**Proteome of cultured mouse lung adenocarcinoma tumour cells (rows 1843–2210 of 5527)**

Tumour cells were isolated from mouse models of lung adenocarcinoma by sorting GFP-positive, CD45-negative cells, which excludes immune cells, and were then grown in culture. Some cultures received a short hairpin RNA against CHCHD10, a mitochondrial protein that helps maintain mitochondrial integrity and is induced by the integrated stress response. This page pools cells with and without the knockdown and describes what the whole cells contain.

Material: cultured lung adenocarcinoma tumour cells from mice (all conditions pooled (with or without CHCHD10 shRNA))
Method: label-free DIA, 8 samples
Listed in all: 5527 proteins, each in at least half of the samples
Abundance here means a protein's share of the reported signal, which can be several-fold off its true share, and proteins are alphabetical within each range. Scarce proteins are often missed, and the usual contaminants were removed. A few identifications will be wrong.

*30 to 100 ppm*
Abcb7, Iron-sulfur clusters transporter ABCB7, mitochondrial [Q61102]
Abraxas2, BRISC complex subunit Abraxas 2 [Q3TCJ1]
Acadvl, Very long-chain specific acyl-CoA dehydrogenase, mitochondrial [P50544]
Acbd5, Acyl-CoA-binding domain-containing protein 5 [Q5XG73]
Acy1, Aminoacylase-1 [Q99JW2]
Add2, Beta-adducin [Q9QYB8]
Aip, AH receptor-interacting protein [O08915]
Alad, Delta-aminolevulinic acid dehydratase [P10518]
Alcam, CD166 antigen [Q61490]
Aldh16a1, Aldehyde dehydrogenase family 16 member A1 [Q571I9]
Anapc4, Anaphase-promoting complex subunit 4 [Q91W96]
Apool, MICOS complex subunit Mic27 [Q78IK4]
Arf2, ADP-ribosylation factor 2 [Q8BSL7]
Arfgap1, ADP-ribosylation factor GTPase-activating protein 1 [Q9EPJ9]
Arfgap2, ADP-ribosylation factor GTPase-activating protein 2 [Q99K28]
Arfgef1, Brefeldin A-inhibited guanine nucleotide-exchange protein 1 [G3X9K3]
Arih1, E3 ubiquitin-protein ligase ARIH1 [Q9Z1K5]
Asl, Argininosuccinate lyase [Q91YI0]
Aspm, Abnormal spindle-like microcephaly-associated protein homolog [Q8CJ27]
Atad3a, ATPase family AAA domain-containing protein 3A [Q925I1]
Atp13a3, Polyamine-transporting ATPase 13A3 [Q5XF89]
Atp2b1, Plasma membrane calcium-transporting ATPase 1 [G5E829]
Atp6v1b2, V-type proton ATPase subunit B, brain isoform [P62814]
Atp6v1f, V-type proton ATPase subunit F [Q9D1K2]
Atp6v1h, V-type proton ATPase subunit H [Q8BVE3]
Atxn2, Ataxin-2 [O70305]
Bag1, BAG family molecular chaperone regulator 1 [Q60739]
Bak1, Bcl-2 homologous antagonist/killer [O08734]
Baz2a, Bromodomain adjacent to zinc finger domain protein 2A [Q91YE5]
Bcar3, Breast cancer anti-estrogen resistance protein 3 homolog [Q9QZK2]
Bckdk, Branched-chain alpha-ketoacid dehydrogenase kinase [O55028]
Bcl2l13, Bcl-2-like protein 13 [P59017]
Bles03, UPF0696 protein C11orf68 homolog [Q8VD62]
Bloc1s4, Biogenesis of lysosome-related organelles complex 1 subunit 4 [Q8VED2]
Brd2, Bromodomain-containing protein 2 [Q7JJ13]
Brd4, Bromodomain-containing protein 4 [Q9ESU6]
Bud23, 18S rRNA (guanine-N(7))-methyltransferase [Q9CY21]
Cab39, Calcium-binding protein 39 [Q06138]
Cactin, Splicing factor Cactin [Q9CS00]
Camk1, Calcium/calmodulin-dependent protein kinase type 1 [Q91YS8]
Cbr1, Carbonyl reductase [NADPH] 1 [P48758]
Ccs, Copper chaperone for superoxide dismutase [Q9WU84]
Ccz1, Vacuolar fusion protein CCZ1 homolog [Q8C1Y8]
Cdc73, Parafibromin [Q8JZM7]
Champ1, Chromosome alignment-maintaining phosphoprotein 1 [Q8K327]
Chkb, Choline/ethanolamine kinase [O55229]
Ciapin1, Anamorsin [Q8WTY4]
Ckap2, Cytoskeleton-associated protein 2 [Q3V1H1]
Cks2, Cyclin-dependent kinases regulatory subunit 2 [P56390]
Clasp1, CLIP-associating protein 1 [Q80TV8]
Cnot2, CCR4-NOT transcription complex subunit 2 [Q8C5L3]
Cobll1, Cordon-bleu protein-like 1 [Q3UMF0]
Copg2, Coatomer subunit gamma-2 [Q9QXK3]
Cops7b, COP9 signalosome complex subunit 7b [Q8BV13]
Copz1, Coatomer subunit zeta-1 [P61924]
Cpox, Oxygen-dependent coproporphyrinogen-III oxidase, mitochondrial [P36552]
Cpsf2, Cleavage and polyadenylation specificity factor subunit 2 [O35218]
Cryz, Quinone oxidoreductase [P47199]
Csnk1e, Casein kinase I isoform epsilon [Q9JMK2]
Ctps2, CTP synthase 2 [P70303]
Ctr9, RNA polymerase-associated protein CTR9 homolog [Q62018]
Ctsd, Cathepsin D [P18242]
Ctsl, Procathepsin L [P06797]
Cubn, Cubilin [Q9JLB4]
Cul3, Cullin-3 [Q9JLV5]
Cul4a, Cullin-4A [Q3TCH7]
Cwc15, Spliceosome-associated protein CWC15 homolog [Q9JHS9]
Cwf19l1, CWF19-like protein 1 [Q8CI33]
Cyld, Ubiquitin carboxyl-terminal hydrolase CYLD [Q80TQ2]
Cyp51a1, Lanosterol 14-alpha demethylase [Q8K0C4]
Dcakd, Dephospho-CoA kinase domain-containing protein [Q8BHC4]
Dcps, m7GpppX diphosphatase [Q9DAR7]
Dctn4, Dynactin subunit 4 [Q8CBY8]
Dcun1d1, DCN1-like protein 1 [Q9QZ73]
Ddx39a, ATP-dependent RNA helicase DDX39A [Q8VDW0]
Ddx49, Probable ATP-dependent RNA helicase DDX49 [Q4FZF3]
Derl2, Derlin-2 [Q8BNI4]
Dglucy, D-glutamate cyclase, mitochondrial [Q8BH86]
Dhx29, ATP-dependent RNA helicase DHX29 [Q6PGC1]
Dis3l, DIS3-like exonuclease 1 [Q8C0S1]
Dlg1, Disks large homolog 1 [Q811D0]
Dnttip2, Deoxynucleotidyltransferase terminal-interacting protein 2 [Q8R2M2]
Dpf2, Zinc finger protein ubi-d4 [Q61103]
Dync1li2, Cytoplasmic dynein 1 light intermediate chain 2 [Q6PDL0]
Eci2, Enoyl-CoA delta isomerase 2 [Q9WUR2]
Ecpas, Proteasome adapter and scaffold protein ECM29 [Q6PDI5]
Eef1e1, Eukaryotic translation elongation factor 1 epsilon-1 [Q9D1M4]
Eef2k, Eukaryotic elongation factor 2 kinase [O08796]
Efl1, Elongation factor-like GTPase 1 [Q8C0D5]
Ehmt2, Histone-lysine N-methyltransferase EHMT2 [Q9Z148]
Eif2b5, Translation initiation factor eIF2B subunit epsilon [Q8CHW4]
Emc1, ER membrane protein complex subunit 1 [Q8C7X2]
Epn2, Epsin-2 [Q8CHU3]
Eppk1, Epiplakin [Q8R0W0]
Erlin2, Erlin-2 [Q8BFZ9]
Errfi1, ERBB receptor feedback inhibitor 1 [Q99JZ7]
Esf1, ESF1 homolog [Q3V1V3]
Etfdh, Electron transfer flavoprotein-ubiquinone oxidoreductase, mitochondrial [Q921G7]
Exosc10, Exosome complex component 10 [P56960]
Exosc2, Exosome complex component RRP4 [Q8VBV3]
Exosc7, Exosome complex exonuclease RRP42 [Q9D0M0]
Exosc8, Exosome complex component RRP43 [Q9D753]
Fam177a1, Protein FAM177A1 [Q8BR63]
Fam98a, Protein FAM98A [Q3TJZ6]
Farp1, FERM, ARHGEF and pleckstrin domain-containing protein 1 [F8VPU2]
Fbxo22, F-box only protein 22 [Q78JE5]
Fdx1, Adrenodoxin, mitochondrial [P46656]
Fez2, Fasciculation and elongation protein zeta-2 [Q6TYB5]
Fkbp11, Peptidyl-prolyl cis-trans isomerase FKBP11 [Q9D1M7]
Flot1, Flotillin-1 [O08917]
Flot2, Flotillin-2 [Q60634]
Fndc3b, Fibronectin type III domain-containing protein 3B [Q6NWW9]
Frg1, Protein FRG1 [P97376]
Fxr2, RNA-binding protein FXR2 [Q9WVR4]
Fyttd1, UAP56-interacting factor [Q91Z49]
G6pdx, Glucose-6-phosphate 1-dehydrogenase X [Q00612]
Gaa, Lysosomal alpha-glucosidase [P70699]
Gabarapl2, Gamma-aminobutyric acid receptor-associated protein-like 2 [P60521]
Gale, UDP-glucose 4-epimerase [Q8R059]
Gba1, Lysosomal acid glucosylceramidase [P17439]
Gbf1, Golgi-specific brefeldin A-resistance guanine nucleotide exchange factor 1 [Q6DFZ1]
Gcdh, Glutaryl-CoA dehydrogenase, mitochondrial [Q60759]
Gclc, Glutamate--cysteine ligase catalytic subunit [P97494]
Get4, Golgi to ER traffic protein 4 homolog [Q9D1H7]
Gfm1, Elongation factor G, mitochondrial [Q8K0D5]
Gls, Glutaminase kidney isoform, mitochondrial [D3Z7P3]
Glyr1, Cytokine-like nuclear factor N-PAC [Q922P9]
Gmeb2, Glucocorticoid modulatory element-binding protein 2 [P58929]
Gmfb, Glia maturation factor beta [Q9CQI3]
Gmppb, Mannose-1-phosphate guanylyltransferase catalytic subunit beta [Q8BTZ7]
Gnai3, Guanine nucleotide-binding protein G(i) subunit alpha-3 [Q9DC51]
Gnl1, Guanine nucleotide-binding protein-like 1 [P36916]
Gpx1, Glutathione peroxidase 1 [P11352]
Grb2, Growth factor receptor-bound protein 2 [Q60631]
Hbs1l, HBS1-like protein [Q69ZS7]
Hdac7, Histone deacetylase 7 [Q8C2B3]
Hdgfl2, Hepatoma-derived growth factor-related protein 2 [Q3UMU9]
Heatr6, HEAT repeat-containing protein 6 [Q6P1G0]
Herc4, Probable E3 ubiquitin-protein ligase HERC4 [Q6PAV2]
Hexim1, Protein HEXIM1 [Q8R409]
Hgs, Hepatocyte growth factor-regulated tyrosine kinase substrate [Q99LI8]
Hibch, 3-hydroxyisobutyryl-CoA hydrolase, mitochondrial [Q8QZS1]
Hikeshi, Protein Hikeshi [Q9DD02]
Hmbs, Porphobilinogen deaminase [P22907]
Hs1bp3, HCLS1-binding protein 3 [Q3TC93]
Icam1, Intercellular adhesion molecule 1 [P13597]
Idh1, Isocitrate dehydrogenase [NADP] cytoplasmic [O88844]
Igf2r, Cation-independent mannose-6-phosphate receptor [Q07113]
Ik, Protein Red [Q9Z1M8]
Ikbkg, NF-kappa-B essential modulator [O88522]
Impa2, Inositol monophosphatase 2 [Q91UZ5]
Ipo11, Importin-11 [Q8K2V6]
Itpr3, Inositol 1,4,5-trisphosphate-gated calcium channel ITPR3 [P70227]
Kif23, Kinesin-like protein KIF23 [E9Q5G3]
Kif3a, Kinesin-like protein KIF3A [P28741]
Kirrel1, Kin of IRRE-like protein 1 [Q80W68]
Lats1, Serine/threonine-protein kinase LATS1 [Q8BYR2]
Lig3, DNA ligase 3 [P97386]
Lman1, Protein ERGIC-53 [Q9D0F3]
Lnpk, Endoplasmic reticulum junction formation protein lunapark [Q7TQ95]
Lpp, Lipoma-preferred partner homolog [Q8BFW7]
Lrrfip2, Leucine-rich repeat flightless-interacting protein 2 [Q91WK0]
Lsm7, U6 snRNA-associated Sm-like protein LSm7 [Q9CQQ8]
Ltbp3, Latent-transforming growth factor beta-binding protein 3 [Q61810]
Lxn, Latexin [P70202]
Lypla1, Acyl-protein thioesterase 1 [P97823]
Macf1, Microtubule-actin cross-linking factor 1, isoforms 1/2/3/4 [Q9QXZ0]
Map7d1, MAP7 domain-containing protein 1 [A2AJI0]
Mbnl2, Muscleblind-like protein 2 [Q8C181]
Mcl1, Induced myeloid leukemia cell differentiation protein Mcl-1 homolog [P97287]
Mcmbp, Mini-chromosome maintenance complex-binding protein [Q8R3C0]
Metap2, Methionine aminopeptidase 2 [O08663]
Mia2, Melanoma inhibitory activity protein 2 [Q91ZV0]
Mindy1, Ubiquitin carboxyl-terminal hydrolase MINDY-1 [Q76LS9]
Morf4l2, Mortality factor 4-like protein 2 [Q9R0Q4]
Mpst, 3-mercaptopyruvate sulfurtransferase [Q99J99]
Mre11, Double-strand break repair protein MRE11 [Q61216]
Mrpl27, Large ribosomal subunit protein bL27m [Q99N92]
Mrps27, Small ribosomal subunit protein mS27 [Q8BK72]
Mrps31, Small ribosomal subunit protein mS31 [Q61733]
Mrps9, Small ribosomal subunit protein uS9m [Q9D7N3]
Msto1, Protein misato homolog 1 [Q2YDW2]
Mycbp, c-Myc-binding protein [Q9EQS3]
Myo1e, Unconventional myosin-Ie [E9Q634]
Myo5a, Unconventional myosin-Va [Q99104]
Naa20, N-alpha-acetyltransferase 20 [P61600]
Ncaph, Condensin complex subunit 2 [Q8C156]
Ndc1, Nucleoporin NDC1 [Q8VCB1]
Ndufa10, NADH dehydrogenase [ubiquinone] 1 alpha subcomplex subunit 10, mitochondrial [Q99LC3]
Ndufs1, NADH-ubiquinone oxidoreductase 75 kDa subunit, mitochondrial [Q91VD9]
Ndufs2, NADH dehydrogenase [ubiquinone] iron-sulfur protein 2, mitochondrial [Q91WD5]
Ndufv2, NADH dehydrogenase [ubiquinone] flavoprotein 2, mitochondrial [Q9D6J6]
Nhlrc2, NHL repeat-containing protein 2 [Q8BZW8]
Nit2, Omega-amidase NIT2 [Q9JHW2]
Nme4, Nucleoside diphosphate kinase, mitochondrial [Q9WV84]
Noc2l, Nucleolar complex protein 2 homolog [Q9WV70]
Nol11, Nucleolar protein 11 [Q8BJW5]
Nol7, U3 small nucleolar RNA-associated protein NOL7 [Q9D7Z3]
Nol8, Nucleolar protein 8 [Q3UHX0]
Nop14, Nucleolar protein 14 [Q8R3N1]
Nploc4, Nuclear protein localization protein 4 homolog [P60670]
Nras, GTPase NRas [P08556]
Nt5c, 5'(3')-deoxyribonucleotidase, cytosolic type [Q9JM14]
Nubp2, Cytosolic Fe-S cluster assembly factor NUBP2 [Q9R061]
Nudt3, Diphosphoinositol polyphosphate phosphohydrolase 1 [Q9JI46]
Nup37, Nucleoporin Nup37 [Q9CWU9]
Nup42, Nucleoporin NUP42 [Q8CIC2]
Nup58, Nucleoporin p58/p45 [Q8R332]
Nup88, Nuclear pore complex protein Nup88 [Q8CEC0]
Nvl, Nuclear valosin-containing protein-like [Q9DBY8]
Nxf1, Nuclear RNA export factor 1 [Q99JX7]
Ogfr, Opioid growth factor receptor [Q99PG2]
Otud4, OTU domain-containing protein 4 [B2RRE7]
P4ha2, Prolyl 4-hydroxylase subunit alpha-2 [Q60716]
Padi2, Protein-arginine deiminase type-2 [Q08642]
Pak4, Serine/threonine-protein kinase PAK 4 [Q8BTW9]
Paox, Peroxisomal N(1)-acetyl-spermine/spermidine oxidase [Q8C0L6]
Papola, Poly(A) polymerase alpha [Q61183]
Parp3, Protein mono-ADP-ribosyltransferase PARP3 [Q3ULW8]
Parvb, Beta-parvin [Q9ES46]
Pc, Pyruvate carboxylase, mitochondrial [Q05920]
Pcbp4, Poly(rC)-binding protein 4 [P57724]
Pdcd4, Programmed cell death protein 4 [Q61823]
Pde6d, Retinal rod rhodopsin-sensitive cGMP 3',5'-cyclic phosphodiesterase subunit delta [O55057]
Pdlim7, PDZ and LIM domain protein 7 [Q3TJD7]
Pdxk, Pyridoxal kinase [Q8K183]
Pepd, Xaa-Pro dipeptidase [Q11136]
Pfdn1, Prefoldin subunit 1 [Q9CWM4]
Pgam5, Serine/threonine-protein phosphatase PGAM5, mitochondrial [Q8BX10]
Pgrmc2, Membrane-associated progesterone receptor component 2 [Q80UU9]
Phax, Phosphorylated adapter RNA export protein [Q9JJT9]
Picalm, Phosphatidylinositol-binding clathrin assembly protein [Q7M6Y3]
Pkp2, Plakophilin-2 [Q9CQ73]
Plcb3, 1-phosphatidylinositol 4,5-bisphosphate phosphodiesterase beta-3 [P51432]
Plekha2, Pleckstrin homology domain-containing family A member 2 [Q9ERS5]
Pno1, RNA-binding protein PNO1 [Q9CPS7]
Pnpt1, Polyribonucleotide nucleotidyltransferase 1, mitochondrial [Q8K1R3]
Podxl, Podocalyxin [Q9R0M4]
Pola2, DNA polymerase alpha subunit B [P33611]
Pold1, DNA polymerase delta catalytic subunit [P52431]
Pold2, DNA polymerase delta subunit 2 [O35654]
Polr2c, DNA-directed RNA polymerase II subunit RPB3 [P97760]
Polrmt, DNA-directed RNA polymerase, mitochondrial [Q8BKF1]
Ppig, Peptidyl-prolyl cis-trans isomerase G [A2AR02]
Ppil4, Peptidyl-prolyl cis-trans isomerase-like 4 [Q9CXG3]
Ppp4r3a, Serine/threonine-protein phosphatase 4 regulatory subunit 3A [Q6P2K6]
Ppp6c, Serine/threonine-protein phosphatase 6 catalytic subunit [Q9CQR6]
Prkci, Protein kinase C iota type [Q62074]
Prodh, Proline dehydrogenase 1, mitochondrial [Q9WU79]
Prp4k, Serine/threonine-protein kinase PRP4 homolog [Q61136]
Prpf31, U4/U6 small nuclear ribonucleoprotein Prp31 [Q8CCF0]
Prpf38a, Pre-mRNA-splicing factor 38A [Q4FK66]
Prpf4, U4/U6 small nuclear ribonucleoprotein Prp4 [Q9DAW6]
Psmb7, Proteasome subunit beta type-7 [P70195]
Ptgr1, Prostaglandin reductase 1 [Q91YR9]
Ptgs2, Prostaglandin G/H synthase 2 [Q05769]
Ptpn1, Tyrosine-protein phosphatase non-receptor type 1 [P35821]
Ptpn11, Tyrosine-protein phosphatase non-receptor type 11 [P35235]
Ptpn12, Tyrosine-protein phosphatase non-receptor type 12 [P35831]
Purb, Transcriptional regulator protein Pur-beta [O35295]
Pus1, Pseudouridylate synthase 1 homolog [Q9WU56]
Pus7l, Pseudouridylate synthase PUS7L [Q8CE46]
Pwp1, Periodic tryptophan protein 1 homolog [Q99LL5]
Q6PIU9, Uncharacterized protein FLJ45252 homolog
Q9CRC3, UPF0235 protein C15orf40 homolog
Rab34, Ras-related protein Rab-34 [Q64008]
Rab3gap2, Rab3 GTPase-activating protein non-catalytic subunit [Q8BMG7]
Rabep2, Rab GTPase-binding effector protein 2 [Q91WG2]
Rabgap1, Rab GTPase-activating protein 1 [A2AWA9]
Racgap1, Rac GTPase-activating protein 1 [Q9WVM1]
Ralb, Ras-related protein Ral-B [Q9JIW9]
Rap1a, Ras-related protein Rap-1A [P62835]
Rasa3, Ras GTPase-activating protein 3 [Q60790]
Rbm34, RNA-binding protein 34 [Q8C5L7]
Rcor1, REST corepressor 1 [Q8CFE3]
Reep5, Receptor expression-enhancing protein 5 [Q60870]
Rheb, GTP-binding protein Rheb [Q921J2]
Rhog, Rho-related GTP-binding protein RhoG [P84096]
Rpa3, Replication protein A 14 kDa subunit [Q9CQ71]
Rpap3, RNA polymerase II-associated protein 3 [Q9D706]
Rpf1, Ribosome production factor 1 [Q7TND5]
Rrs1, Ribosome biogenesis regulatory protein homolog [Q9CYH6]
RtcA, RNA 3'-terminal phosphate cyclase [Q9D7H3]
Rtf1, RNA polymerase-associated protein RTF1 homolog [A2AQ19]
Rwdd1, RWD domain-containing protein 1 [Q9CQK7]
Samhd1, Deoxynucleoside triphosphate triphosphohydrolase SAMHD1 [Q60710]
Sar1b, Small COPII coat GTPase SAR1B [Q9CQC9]
Scaf1, Splicing factor, arginine/serine-rich 19 [Q5U4C3]
Scd1, Acyl-CoA desaturase 1 [P13516]
Scp2, Sterol carrier protein 2 [P32020]
Sde2, Splicing regulator SDE2 [Q8K1J5]
Sec23ip, SEC23-interacting protein [Q6NZC7]
Selenof, Selenoprotein F [Q9ERR7]
Sh3glb1, Endophilin-B1 [Q9JK48]
Sin3a, Paired amphipathic helix protein Sin3a [Q60520]
Slc25a1, Tricarboxylate transport protein, mitochondrial [Q8JZU2]
Slc25a13, Electrogenic aspartate/glutamate antiporter SLC25A13, mitochondrial [Q9QXX4]
Slc25a17, Peroxisomal membrane protein PMP34 [O70579]
Slc25a24, Mitochondrial adenyl nucleotide antiporter SLC25A24 [Q8BMD8]
Slc7a5, Large neutral amino acids transporter small subunit 1 [Q9Z127]
Sltm, SAFB-like transcription modulator [Q8CH25]
Smarcb1, SWI/SNF-related matrix-associated actin-dependent regulator of chromatin subfamily B member 1 [Q9Z0H3]
Smc6, Structural maintenance of chromosomes protein 6 [Q924W5]
Smyd5, Protein-lysine N-trimethyltransferase SMYD5 [Q3TYX3]
Snap29, Synaptosomal-associated protein 29 [Q9ERB0]
Snx4, Sorting nexin-4 [Q91YJ2]
Spag5, Sperm-associated antigen 5 [Q7TME2]
Sparc, SPARC [P07214]
Specc1, Cytospin-B [Q5SXY1]
Sptlc2, Serine palmitoyltransferase 2 [P97363]
Stk4, Serine/threonine-protein kinase 4 [Q9JI11]
Stub1, E3 ubiquitin-protein ligase CHIP [Q9WUD1]
Stxbp1, Syntaxin-binding protein 1 [O08599]
Stxbp2, Syntaxin-binding protein 2 [Q64324]
Suclg1, Succinate--CoA ligase [ADP/GDP-forming] subunit alpha, mitochondrial [Q9WUM5]
Swap70, Switch-associated protein 70 [Q6A028]
Syce2, Synaptonemal complex central element protein 2 [Q505B8]
Synj2, Synaptojanin-2 [Q9D2G5]
Taf6l, TAF6-like RNA polymerase II p300/CBP-associated factor-associated factor 65 kDa subunit 6L [Q8R2K4]
Tarbp2, RISC-loading complex subunit TARBP2 [P97473]
Tbc1d15, TBC1 domain family member 15 [Q9CXF4]
Tbce, Tubulin-specific chaperone E [Q8CIV8]
Tecpr1, Tectonin beta-propeller repeat-containing protein 1 [Q80VP0]
Tfip11, Tuftelin-interacting protein 11 [Q9ERA6]
Thoc1, THO complex subunit 1 [Q8R3N6]
Tial1, Nucleolysin TIAR [P70318]
Timm23, Mitochondrial import inner membrane translocase subunit Tim23 [Q9WTQ8]
Tm9sf2, Transmembrane 9 superfamily member 2 [P58021]
Tmed4, Transmembrane emp24 domain-containing protein 4 [Q8R1V4]
Tmem41b, Transmembrane protein 41B [Q8K1A5]
Tns2, Tensin-2 [Q8CGB6]
Topbp1, DNA topoisomerase 2-binding protein 1 [Q6ZQF0]
Tpd52l1, Tumor protein D53 [O54818]
Trappc6b, Trafficking protein particle complex subunit 6B [Q9D289]
Triobp, TRIO and F-actin-binding protein [Q99KW3]
Trip13, Pachytene checkpoint protein 2 homolog [Q3UA06]
Trir, Telomerase RNA component interacting RNase [Q9D735]
Trmt61a, tRNA (adenine(58)-N(1))-methyltransferase catalytic subunit TRMT61A [Q80XC2]
Tsr1, Pre-rRNA-processing protein TSR1 homolog [Q5SWD9]
Ttc27, Tetratricopeptide repeat protein 27 [Q8CD92]
Ttc39b, Tetratricopeptide repeat protein 39B [Q8BYY4]
Tubb2a, Tubulin beta-2A chain [Q7TMM9]
Tubgcp2, Gamma-tubulin complex component 2 [Q921G8]
Txnrd2, Thioredoxin reductase 2, mitochondrial [Q9JLT4]
Uba5, Ubiquitin-like modifier-activating enzyme 5 [Q8VE47]
Ubap2, Ubiquitin-associated protein 2 [Q91VX2]
Ube2z, Ubiquitin-conjugating enzyme E2 Z [Q3UE37]
Ube3c, Ubiquitin-protein ligase E3C [Q80U95]
Ube4a, Ubiquitin conjugation factor E4 A [E9Q735]
Ubp1, Upstream-binding protein 1 [Q811S7]
Ubr2, E3 ubiquitin-protein ligase UBR2 [Q6WKZ8]
Usp15, Ubiquitin carboxyl-terminal hydrolase 15 [Q8R5H1]
Usp47, Ubiquitin carboxyl-terminal hydrolase 47 [Q8BY87]
Usp7, Ubiquitin carboxyl-terminal hydrolase 7 [Q6A4J8]
Utp15, U3 small nucleolar RNA-associated protein 15 homolog [Q8C7V3]
Utp23, rRNA-processing protein UTP23 homolog [Q9CX11]
Utp4, U3 small nucleolar RNA-associated protein 4 homolog [Q8R2N2]
Utp6, U3 small nucleolar RNA-associated protein 6 homolog [Q8VCY6]
Vcpip1, Deubiquitinating protein VCPIP1 [Q8CDG3]
Vill, Villin-like protein [Q91YD6]
Wasf2, Actin-binding protein WASF2 [Q8BH43]
Washc5, WASH complex subunit 5 [Q8C2E7]
Wdr74, WD repeat-containing protein 74 [Q8VCG3]
Wdr75, WD repeat-containing protein 75 [Q3U821]
Wdr76, WD repeat-containing protein 76 [A6PWY4]
Wdr82, WD repeat-containing protein 82 [Q8BFQ4]
Ykt6, Synaptobrevin homolog YKT6 [Q9CQW1]
Yme1l1, ATP-dependent zinc metalloprotease YME1L1 [O88967]